**Proteome of axenic Phaeodactylum tricornutum cultures (1 to 236 of 4252)**

Cultures of the marine diatom Phaeodactylum tricornutum were kept free of bacteria and grown in a defined artificial seawater medium. They were harvested in exponential growth by centrifugation, and the whole cell pellet was analysed by shotgun proteomics. These axenic cultures were the reference for co-cultures with bacteria isolated from algal ponds.

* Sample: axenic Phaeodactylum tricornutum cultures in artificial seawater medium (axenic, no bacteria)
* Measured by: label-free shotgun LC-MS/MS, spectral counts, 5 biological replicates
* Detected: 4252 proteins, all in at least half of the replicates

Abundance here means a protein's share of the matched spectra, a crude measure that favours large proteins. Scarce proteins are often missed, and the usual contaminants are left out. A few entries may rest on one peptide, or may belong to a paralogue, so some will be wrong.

Phatr3_J49287.p1 (Predicted protein {ECO:0000313): 0.83%; CA (Predicted protein {ECO:0000313): 0.75%; ACC1 (Acetyl-coa carboxylase {ECO:0000313): 0.73%; Phatr3_J49151.p1 (Predicted protein {ECO:0000313): 0.69%; tufA (Elongation factor Tu, chloroplastic): 0.54%; GLNA (GLNA, glutamine synthase {ECO:0000313): 0.48%; atpB (ATP synthase subunit beta, chloroplastic): 0.47%; ATPB (ATP synthase subunit beta {ECO:0000256): 0.46%; LHCF4 (Fucoxanthin-chlorophyll a-c binding protein C, chloroplastic): 0.43%; GAPC1 (Glyceraldehyde-3-phosphate dehydrogenase {ECO:0000256): 0.42%; rbcL (Ribulose bisphosphate carboxylase large chain): 0.39%; Phatr3_J55209.p1: 0.39%; ATP1 (ATP synthase subunit alpha {ECO:0000256): 0.36%; HSP70A (Protein heat shock protein Hsp70 {ECO:0000313): 0.36%; TKL (Transketolase {ECO:0000313): 0.35%; Phatr3_EG02323.p1 (Predicted protein {ECO:0000313): 0.34%; BIP (ER luminal binding protein {ECO:0000313): 0.34%; ISIP2A (Iron starvation induced protein {ECO:0000313): 0.33%; PGK1 (Phosphoglycerate kinase {ECO:0000256): 0.32%; Phatr3_EG01907.p1: 0.31%; Phatr3_J24195.p1 (CPS III, carbamoyl-phosphate synthase mitochindrial {ECO:0000313): 0.31%; CHC (Clathrin heavy chain {ECO:0000256): 0.3%; Phatr3_J45466.p1 (Predicted protein {ECO:0000313): 0.3%; Phatr3_J55230.p1 (Predicted protein {ECO:0000313): 0.3%; dnaK (Chaperone protein dnaK): 0.29%.
Phatr3_J47395.p1 (Predicted protein {ECO:0000313): 0.28%; LHCX1 (Protein fucoxanthin chlorophyll a/c protein {ECO:0000313): 0.26%; HSP90 (Heat shock protein Hsp90 {ECO:0000313): 0.26%; HSP70_1 (Predicted protein {ECO:0000313): 0.26%; atpA (ATP synthase subunit alpha, chloroplastic): 0.25%; EF-1 (Elongation factor 1-alpha {ECO:0000256): 0.25%; HCDC48 (Predicted protein {ECO:0000313): 0.24%; CPN60_1 (Mitochondria-targeted chaperonin {ECO:0000313): 0.24%; PPDK (Predicted protein {ECO:0000313): 0.24%; PSBO (Oxygen-evolving enhancer protein 1 {ECO:0000313): 0.23%; Phatr3_J50215.p1 (Predicted protein {ECO:0000313): 0.23%; GLTX (Ferredoxin-dependent glutamate synthase, fusion of large and small subunits {ECO:0000313): 0.22%; Phatr3_J36347.p1 (Predicted protein {ECO:0000313): 0.21%; YP_874417.1 (ribulose-1,5-bisphosphate carboxylase/oxygenase small subunit (chloroplast)): 0.21%; GAPC2A (Glyceraldehyde-3-phosphate dehydrogenase {ECO:0000256): 0.21%; Phatr3_J35766.p1 (Predicted protein {ECO:0000313): 0.2%; HSP70F (Heat shock protein Hsp70 {ECO:0000313): 0.2%; YP_874483.1 (ATP-dependent clp protease ATP-binding subunit (chloroplast)): 0.2%; Phatr3_J44488.p1 (Predicted protein {ECO:0000313): 0.2%; GDCP (Glycine decarboxylase p-protein {ECO:0000313): 0.19%; Phatr3_J27923.p1 (Predicted protein {ECO:0000313): 0.19%; Phatr3_J17504.p1 (Predicted protein {ECO:0000313): 0.19%; Phatr3_J232.p1 (Predicted protein {ECO:0000313): 0.19%; Phatr3_J16786.p1 (Predicted protein {ECO:0000313): 0.19%; Phatr3_J54686.p1 (Predicted protein {ECO:0000313): 0.19%.
Phatr3_J31683.p1 (Predicted protein {ECO:0000313): 0.18%; Phatr3_J46710.p1 (Predicted protein {ECO:0000313): 0.18%; TPI/GAPC3 (Triosephosphate isomerase/glyceraldehyde-3-phosphate dehydrogenase {ECO:0000313): 0.18%; PTPEPC2 (Predicted protein {ECO:0000313): 0.17%; ACS4 (Long chain acyl-coa synthetase {ECO:0000313): 0.17%; YP_874387.1 (photosystem II chlorophyll A core antenna apoprotein (chloroplast)): 0.17%; Phatr3_J24978.p1 (Predicted protein {ECO:0000313): 0.17%; Phatr3_J11189.p1 (Elongation factor G, mitochondrial {ECO:0000256): 0.16%; Phatr3_EG02288.p1 (L-ascorbate peroxidase {ECO:0000313): 0.16%; Phatr3_J42494.p1 (Predicted protein {ECO:0000313): 0.16%; Phatr3_J18319.p1 (Adenosylhomocysteinase {ECO:0000256): 0.16%; Phatr3_J23497.p1: 0.16%; Phatr3_EG02399.p1 (Predicted protein {ECO:0000313): 0.16%; Phatr3_J20787.p1 (Predicted protein {ECO:0000313): 0.16%; Phatr3_J8670.p1 (Predicted protein {ECO:0000313): 0.15%; Phatr3_J49286.p1 (Predicted protein {ECO:0000313): 0.15%; YP_874427.1 (cell division protein FtsH-like protein (chloroplast)): 0.15%; TUFA (Elongation factor Tu {ECO:0000256): 0.15%; Phatr3_J21122.p1 (Predicted protein {ECO:0000313): 0.15%; groEL (Chaperonin GroEL, chloroplastic): 0.15%; UGP/PGM (UDP-Glucose-Pyrophosphorylase/Phosphoglucomutase {ECO:0000313): 0.15%; Phatr3_J14472.p1 (Predicted protein {ECO:0000313): 0.15%; Phatr3_draftJ913.p1 (S-adenosylmethionine synthase {ECO:0000256): 0.15%; Phatr3_J25856.p1 (Predicted protein {ECO:0000313): 0.15%; CPS-II (Predicted protein {ECO:0000313): 0.14%.
Phatr3_J45239.p1 (Predicted protein {ECO:0000313): 0.14%; LHCF10 (Protein fucoxanthin chlorophyll a/c protein {ECO:0000313): 0.14%; SOD1 (Superoxide dismutase {ECO:0000256): 0.14%; Phatr3_J8950.p1 (Predicted protein {ECO:0000313): 0.14%; Phatr3_J24739.p1 (Predicted protein {ECO:0000313): 0.14%; PTPEPC1 (Putative phosphoenolpyruvate carboxylase {ECO:0000313): 0.14%; PTSLC4-4 (Predicted protein {ECO:0000313): 0.14%; Phatr3_J9538.p1 (Predicted protein {ECO:0000313): 0.14%; Phatr3_J29309.p1 (Predicted protein {ECO:0000313): 0.14%; Phatr3_EG00144.p1: 0.13%; Phatr3_J26290.p1 (Predicted protein {ECO:0000313): 0.13%; Phatr3_J41172.p1 (Calreticulin {ECO:0000313): 0.13%; Phatr3_J54534.p1 (Predicted protein {ECO:0000313): 0.13%; petA (Cytochrome f): 0.13%; ACT2 (Actin/actin like protein {ECO:0000313): 0.13%; Phatr3_J1884.p1 (Predicted protein {ECO:0000313): 0.13%; FBAC2 (Fructose-1,6-bisphosphate aldolase {ECO:0000313): 0.13%; YP_874365.1 (Rubisco expression protein (chloroplast)): 0.13%; Phatr3_J5651.p1 (14-3-3-like protein {ECO:0000313): 0.13%; CPN60_2 (Nuclear-encoded-like protein of chloroplast gro {ECO:0000313): 0.13%; Phatr3_J19661.p1 (Predicted protein {ECO:0000313): 0.13%; Phatr3_J26635.p1 (Predicted protein {ECO:0000313): 0.13%; Phatr3_J42612.p1 (Predicted protein {ECO:0000313): 0.13%; PYC2 (Precursor of carboxylase pyruvate carboxylase {ECO:0000313): 0.13%; Phatr3_J50236.p1 (Predicted protein {ECO:0000313): 0.12%.
Phatr3_J21929.p1 (Coatomer subunit alpha {ECO:0000256): 0.12%; Phatr3_J23717.p1 (Ferredoxin--NADP reductase {ECO:0000256): 0.12%; H2B-1B (Histone H2B {ECO:0000256): 0.12%; Phatr3_J16243.p1 (Predicted protein {ECO:0000313): 0.12%; Phatr3_J50440.p1 (Predicted protein {ECO:0000313): 0.12%; CYSK (Cysteine synthase {ECO:0000256): 0.12%; Phatr3_J29260.p1 (Transketolase {ECO:0000313): 0.12%; Phatr3_J14898.p1: 0.12%; ATPC (ATP synthase gamma chain, chloroplastic): 0.12%; Phatr3_J54971.p1 (Lipoprotein, type 6 {ECO:0000313): 0.12%; Phatr3_J47412.p1 (Predicted protein {ECO:0000313): 0.12%; OEE3 (Oxygen-evolving enhancer protein 3 {ECO:0000313): 0.12%; Phatr3_J22873.p1 (Predicted protein {ECO:0000313): 0.12%; Phatr3_J23399.p1: 0.12%; LHCF11 (Fucoxanthin-chlorophyll a-c binding protein F, chloroplastic): 0.12%; Phatr3_J24772.p1 (Predicted protein {ECO:0000313): 0.12%; HDS (1-hydroxy-2-methyl-2-(E)-butenyl-4-diphosphate synthase {ECO:0000313): 0.11%; Phatr3_J14792.p1 (Phosphoglycerate kinase {ECO:0000256): 0.11%; Phatr3_J18793.p1 (Predicted protein {ECO:0000313): 0.11%; YP_874390.1 (magnesium-chelatase subunit I (chloroplast)): 0.11%; SHMT (Serine hydroxymethyltransferase {ECO:0000256): 0.11%; Phatr3_J30514.p1 (Predicted protein {ECO:0000313): 0.11%; FBA3 (Cytosolic class II aldolase {ECO:0000313): 0.11%; PGK (Phosphoglycerate kinase {ECO:0000256): 0.11%; Phatr3_J42566.p1 (Predicted protein {ECO:0000313): 0.11%.
Phatr3_J23959.p1: 0.11%; CMK (Predicted protein {ECO:0000313): 0.11%; TIC110 (Translocator of the inner chloroplast envelope membrane 110k {ECO:0000313): 0.11%; Phatr3_J3639.p1 (Myo-inositol 2-dehydrogenase putative {ECO:0000313): 0.11%; FBAC1 (Fructose-bisphosphate aldolase {ECO:0000313): 0.11%; IPMDH (3-isopropylmalate dehydrogenase {ECO:0000256): 0.11%; Phatr3_J19030.p1 (Predicted protein {ECO:0000313): 0.11%; LHCF9 (Protein fucoxanthin chlorophyll a/c protein {ECO:0000313): 0.11%; CHLH (Protoporphyrin IX magnesium chelatase, subunit H {ECO:0000313): 0.11%; Phatr3_J9323.p1 (Predicted protein {ECO:0000313): 0.11%; Phatr3_J20547.p1 (Homeobox protein {ECO:0000313): 0.11%; Phatr3_J22909.p1 (Predicted protein {ECO:0000313): 0.11%; Phatr3_J55086.p1: 0.11%; Phatr3_J3296.p1 (Predicted protein {ECO:0000313): 0.11%; PRK (Phosphoribulokinase {ECO:0000256): 0.11%; Phatr3_J47999.p1 (Alanine--tRNA ligase {ECO:0000256): 0.11%; Phatr3_J48680.p1 (Predicted protein {ECO:0000313): 0.1%; Phatr3_J12902.p1 (Predicted protein {ECO:0000313): 0.1%; MDH (Predicted protein {ECO:0000313): 0.1%; psaE (Photosystem I reaction center subunit IV): 0.1%; psaA (Photosystem I P700 chlorophyll a apoprotein A1): 0.1%; Phatr3_J50971.p1: 0.1%; Phatr3_EG02405.p1 (Predicted protein {ECO:0000313): 0.1%; Phatr3_J46336.p1 (Predicted protein {ECO:0000313): 0.1%; HSP70G (Protein heat shock protein {ECO:0000313): 0.1%.
rpl12 (Large ribosomal subunit protein bL12c): 0.1%; Phatr3_J45017.p1 (Predicted protein {ECO:0000313): 0.1%; Phatr3_J42543.p1 (Predicted protein {ECO:0000313): 0.1%; tsf (Elongation factor Ts, chloroplastic): 0.1%; Phatr3_J32401.p1 (Predicted protein {ECO:0000313): 0.1%; DLDH (Dihydrolipoyl dehydrogenase {ECO:0000256): 0.1%; Phatr3_J13361.p1 (Predicted protein {ECO:0000313): 0.1%; GLTD (Synthase of glutamate synthase {ECO:0000313): 0.1%; Phatr3_J41515.p1 (Plastidic enolase {ECO:0000313): 0.099%; ACS1 (Long chain acyl-coa synthetase {ECO:0000313): 0.099%; Phatr3_J47403.p1 (Predicted protein {ECO:0000313): 0.098%; Phatr3_J44109.p1 (Annexin {ECO:0000313): 0.098%; UREC (Predicted protein {ECO:0000313): 0.097%; Phatr3_J46721.p1 (Predicted protein {ECO:0000313): 0.096%; LHCF6 (Protein fucoxanthin chlorophyll a/c protein {ECO:0000313): 0.095%; Phatr3_J19761.p1 (Predicted protein {ECO:0000313): 0.095%; Phatr3_J10319.p1: 0.095%; Phatr3_J42442.p1 (Predicted protein {ECO:0000313): 0.095%; Phatr3_draftJ1192.p1: 0.094%; Phatr3_J10847.p1 (Predicted protein {ECO:0000313): 0.094%; HSP70_2 (Predicted protein {ECO:0000313): 0.094%; Phatr3_J34146.p1 (60S ribosomal protein L6 {ECO:0000256): 0.093%; SCDC48 (Predicted protein {ECO:0000313): 0.093%; Phatr3_J32803.p1 (Predicted protein {ECO:0000313): 0.093%; Phatr3_J43233.p1 (Predicted protein {ECO:0000313): 0.092%.
PTCA2 (Predicted protein {ECO:0000313): 0.092%; Phatr3_EG01492.p1: 0.092%; Phatr3_J46709.p1 (Predicted protein {ECO:0000313): 0.092%; OGD1 (2-oxoglutarate dehydrogenase E1 component {ECO:0000313): 0.092%; Phatr3_J50577.p1 (Acetylornithine aminotransferase {ECO:0000313): 0.092%; Phatr3_J23281.p1 (Predicted protein {ECO:0000313): 0.091%; Phatr3_J33463.p1 (Short-chain alcohol dehydrogenase with NAD or NADP as acceptor {ECO:0000313): 0.091%; Phatr3_J23429.p1 (Predicted protein {ECO:0000313): 0.09%; Phatr3_J30967.p1 (Predicted protein {ECO:0000313): 0.09%; GDCT (Aminomethyltransferase {ECO:0000256): 0.09%; Phatr3_J43939.p1 (Predicted protein {ECO:0000313): 0.09%; Phatr3_J16798.p1 (Predicted protein {ECO:0000313): 0.09%; Phatr3_J11014.p1 (Predicted protein {ECO:0000313): 0.089%; Phatr3_J27821.p1 (Predicted protein {ECO:0000313): 0.089%; Phatr3_J45408.p1 (Predicted protein {ECO:0000313): 0.089%; Phatr3_J18893.p1 (Predicted protein {ECO:0000313): 0.089%; Phatr3_J44902.p1 (Predicted protein {ECO:0000313): 0.089%; PGAM_6 (Predicted protein {ECO:0000313): 0.089%; Phatr3_J46548.p1 (Predicted protein {ECO:0000313): 0.089%; Phatr3_EG02057.p1 (Predicted protein {ECO:0000313): 0.088%; PSAT (Phosphoserine transaminase {ECO:0000313): 0.087%; FABI (Enoyl-acp reductase {ECO:0000313): 0.087%; SDH1 (Succinate dehydrogenase flavoprotein {ECO:0000313): 0.087%; Phatr3_J50804.p1 (Glycolate oxidase {ECO:0000313): 0.087%; Phatr3_EG02222.p1 (Predicted protein {ECO:0000313): 0.087%.
Phatr3_J12732.p1 (Predicted protein {ECO:0000313): 0.086%; ISCS (Precursor of desulfurase cysteine desulfurase IscS {ECO:0000313): 0.086%; Phatr3_J50964.p1 (O-acetylhomoserine {ECO:0000313): 0.086%; psaB (Photosystem I P700 chlorophyll a apoprotein A2): 0.086%; Phatr3_J28359.p1 (Predicted protein {ECO:0000313): 0.086%; Phatr3_J9462.p1 (Predicted protein {ECO:0000313): 0.085%; GPI_1 (Glucose-6-phosphate isomerase {ECO:0000256): 0.085%; GAPC4 (Glyceraldehyde-3-phosphate dehydrogenase {ECO:0000256): 0.085%; Phatr3_J28694.p1 (Predicted protein {ECO:0000313): 0.085%; Phatr3_J43841.p1 (Predicted protein {ECO:0000313): 0.084%; COPBETA2 (Predicted protein {ECO:0000313): 0.084%; Phatr3_EG00491.p1: 0.084%; HEMC (Hydroxymethylbilane synthase {ECO:0000313): 0.084%; Phatr3_J18202.p1: 0.084%; Phatr3_J14529.p1 (Predicted protein {ECO:0000313): 0.083%; PTPEPCK (Phosphoenolpyruvate carboxykinase {ECO:0000313): 0.083%; LHCF14 (Fucoxanthin chlorophyll a/c protein, lhcf type {ECO:0000313): 0.083%; Phatr3_J48909.p1 (Predicted protein {ECO:0000313): 0.083%; Phatr3_J41746.p1 (Delta-aminolevulinic acid dehydratase {ECO:0000256): 0.083%; Phatr3_J10862.p1 (Det3-like protein {ECO:0000313): 0.083%; LHCF16 (Protein fucoxanthin chlorophyll a/c protein {ECO:0000313): 0.083%; Phatr3_J21548.p1 (Predicted protein {ECO:0000313): 0.083%; Phatr3_J30145.p1 (Citrate synthase {ECO:0000256): 0.083%; Phatr3_J18337.p1 (Asparagine synthetase {ECO:0000256): 0.083%; Phatr3_J44725.p1 (Predicted protein {ECO:0000313): 0.082%.
Phatr3_J38015.p1 (Predicted protein {ECO:0000313): 0.082%; Phatr3_J19314.p1 (Predicted protein {ECO:0000313): 0.082%; Phatr3_J14762.p1 (Isocitrate dehydrogenase {ECO:0000313): 0.082%; YP_874376.2 (photosystem II chlorophyll A core antenna apoprotein CP43 (chloroplast)): 0.082%; Phatr3_J47811.p1 (Predicted protein {ECO:0000313): 0.082%; PSBU (Photosystem II 12 kDa extrinsic protein, chloroplastic): 0.082%; Phatr3_J44603.p1 (Predicted protein {ECO:0000313): 0.081%; Phatr3_J10835.p1 (Translation initiation factor IF-2 {ECO:0000256): 0.081%; Phatr3_J4937.p1 (Predicted protein {ECO:0000313): 0.081%; PDH1 (Precursor of dehydrogenase pyruvate dehydrogenase E1, alpha and beta subunits {ECO:0000313): 0.081%; Phatr3_J23079.p1 (Predicted protein {ECO:0000313): 0.081%.

Photosynthesis and carbon fixation proteins rank high, including Rubisco large and small subunits, chloroplast ATP synthase, the fucoxanthin–chlorophyll binding protein LHCF4 and the oxygen-evolving PsbO, as expected for a photosynthetic diatom. Nitrogen assimilation enzymes such as glutamine synthetase, ferredoxin-dependent glutamate synthase and carbamoyl-phosphate synthase are also prominent. Many abundant entries are annotated only as predicted proteins, which reflects the state of diatom genome annotation.